Title: 5'-nucleotidase, cytosolic IB (Nt5c1b) in Rattus norvegicus

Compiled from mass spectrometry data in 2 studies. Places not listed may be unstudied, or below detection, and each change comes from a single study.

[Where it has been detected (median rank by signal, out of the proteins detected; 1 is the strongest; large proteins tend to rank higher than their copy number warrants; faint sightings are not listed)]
• testis  #750 of 4400 (2 studies, 620 to 880)
• lung  #3000 of 5100 (1 study)

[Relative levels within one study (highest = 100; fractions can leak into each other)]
• testis 100, kidney 19, lung 18

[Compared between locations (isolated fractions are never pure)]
• testis vs kidney, in Rattus norvegicus: 5.2-fold higher (n=4)